Cinnamoylglycine

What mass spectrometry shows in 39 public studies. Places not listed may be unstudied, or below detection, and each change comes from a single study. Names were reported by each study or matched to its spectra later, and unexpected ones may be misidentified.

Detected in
• blood plasma (Homo sapiens) | 11 studies
• blood serum (Mus musculus) | 6 studies
• blood serum (Homo sapiens) | 4 studies
• urine (Homo sapiens) | 3 studies
• blood plasma (Mus musculus) | 3 studies
• skeletal muscle (Bos taurus) | 2 studies
• feces (Homo sapiens) | 2 studies
• urine (Mus musculus with Clostridium sporogenes) | 2 studies
• cecal contents (Mus musculus) | 2 studies
• gastrocnemius muscle (Mus musculus) | 2 studies
• cultured cells (Eggerthella lenta) | 1 study
• fruit (Eriobotrya japonica) | 1 study
• cultured cells (Fusobacterium nucleatum) | 1 study
• blood serum (Homo sapiens with Plasmodium falciparum) | 1 study
• xenograft tumor (Homo sapiens with Mus musculus) | 1 study
• lung (Mus musculus) | 1 study
• blood (Mus musculus) | 1 study
• cecal contents (Mus musculus with Bacteroides thetaiotaomicron with Collinsella aerofaciens with Eubacterium rectale with Parabacteroides distasonis with Edwardsiella tarda) | 1 study
• cecal contents (Mus musculus with Bacteroides thetaiotaomicron with Collinsella aerofaciens with Eubacterium rectale with Parabacteroides distasonis with Edwardsiella tarda with Clostridium sporogenes) | 1 study
• cecal contents (Mus musculus with Bacteroides thetaiotaomicron) | 1 study
• cecal contents (Mus musculus with Clostridium sporogenes) | 1 study
• cecal contents (Mus musculus with Anaerostipes sp.) | 1 study
• cecal contents (Mus musculus with Citrobacter portucalensis) | 1 study
• feces (Mus musculus) | 1 study
• feces (Mus musculus with Bacteroides thetaiotaomicron with Collinsella aerofaciens with Eubacterium rectale with Parabacteroides distasonis with Edwardsiella tarda) | 1 study
• feces (Mus musculus with Bacteroides thetaiotaomicron with Collinsella aerofaciens with Eubacterium rectale with Parabacteroides distasonis with Edwardsiella tarda with Clostridium sporogenes) | 1 study
• feces (Mus musculus with Bacteroides thetaiotaomicron) | 1 study
• feces (Mus musculus with Clostridium sporogenes) | 1 study
• feces (Mus musculus with Anaerostipes sp.) | 1 study
• feces (Mus musculus with Citrobacter portucalensis) | 1 study
• blood serum (Mus musculus with Bacteroides thetaiotaomicron with Collinsella aerofaciens with Eubacterium rectale with Parabacteroides distasonis with Edwardsiella tarda with Clostridium sporogenes) | 1 study
• blood serum (Mus musculus with Clostridium sporogenes) | 1 study
• urine (Mus musculus with Bacteroides thetaiotaomicron with Collinsella aerofaciens with Eubacterium rectale with Parabacteroides distasonis with Edwardsiella tarda with Clostridium sporogenes) | 1 study
• blood serum (Mus musculus with Citrobacter portucalensis) | 1 study
• urine (Mus musculus with Anaerostipes sp.) | 1 study
• urine (Mus musculus with Citrobacter portucalensis) | 1 study
• blood plasma (Mus musculus with Plasmodium chabaudi) | 1 study
• heart (Mus musculus) | 1 study
• colon mucosa (Mus musculus) | 1 study
• CD8+ T cells (Mus musculus) | 1 study
• kidney (Rattus norvegicus) | 1 study
• blood plasma (Rattus norvegicus) | 1 study
• feces (microbial community with Homo sapiens) | 1 study

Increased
• six-member bacterial community vs germ-free [serum of adult male Swiss Webster mice]: 6.3x (n=5)
• conventional microbiota vs germ-free [serum of adult male Swiss Webster mice]: 28x (n=3)
• Clostridium sporogenes mono-colonization vs germ-free [cecal contents of adult male Swiss Webster mice]: 50x (n=4)
• Clostridium sporogenes mono-colonization vs germ-free [feces of adult male Swiss Webster mice]: 92x (n=4)
• Clostridium sporogenes colonization vs germ-free, in MCAD+/+ mice [urine of gnotobiotic mice]: 73x (n=11)
• Clostridium sporogenes colonization vs germ-free, in MCAD-/- mice [urine of gnotobiotic mice]: quantified only in MCAD KO colonized (n=12)
• six-member bacterial community vs germ-free [urine of adult male Swiss Webster mice]: 32x (n=3)
• Clostridium sporogenes mono-colonization vs germ-free [urine of adult male Swiss Webster mice]: 69x (n=3)
• conventional microbiota vs germ-free [urine of adult male Swiss Webster mice]: 36x (n=3)

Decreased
• db/db diabetic vs db/m control, both at daytime (ZT5) [EDTA blood plasma of 10-month-old male db/db mice vs EDTA blood plasma of 10-month-old male db/m mice]: 9.7x (n=4)
• obesity without neuropathy vs lean controls [blood plasma of obese adults vs blood plasma of lean adults without neuropathy]: 6.3x (n=43)
• obese with neuropathy vs lean controls [blood plasma of obese adults vs blood plasma of lean adults without neuropathy]: 3.8x (n=43)
• Plasmodium chabaudi infection vs uninfected [plasma of female NZO/HILtJ mice]: 2.8x (n=10)
• antibiotic cocktail vs normal drinking water, both exposed to air [serum of adult male C57BL/6J mice]: 2.4x (n=7)
• 8% hypoxia for 2 days vs normoxia [serum of mice]: 4.9x (n=8)
• STZ plus high-fat diet (STAM) vs control at 10 weeks of age [serum of male C57BL/6 STAM-model mice at 10 weeks of age]: 3.4x (n=5)
• conventional microbiota vs germ-free [cecal contents of adult male Swiss Webster mice]: 6.1x (n=3)
• vegan diet vs omnivore diet [stool of healthy adult volunteers]: 5.9x (n=8)
• six-member bacterial community vs germ-free [feces of adult male Swiss Webster mice]: 3.4x (n=3)
• Bacteroides thetaiotaomicron mono-colonization vs germ-free [feces of adult male Swiss Webster mice]: 2x (n=4)
• antibiotics vs control water, both in air [lung tissue of adult male C57BL/6J mice]: 1.9x (n=7)